Title: Histidine triad nucleotide-binding protein 1 (hint1) in Xenopus tropicalis

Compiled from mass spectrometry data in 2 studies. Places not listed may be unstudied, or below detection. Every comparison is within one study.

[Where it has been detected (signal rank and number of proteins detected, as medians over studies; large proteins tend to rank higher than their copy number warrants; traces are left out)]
toe tip [#610 of 2300 (1 study)]
toe tip with claw [#770 of 2100 (1 study)]
embryo [#780 of 1900 (1 study)]
back skin [#870 of 2100 (1 study)]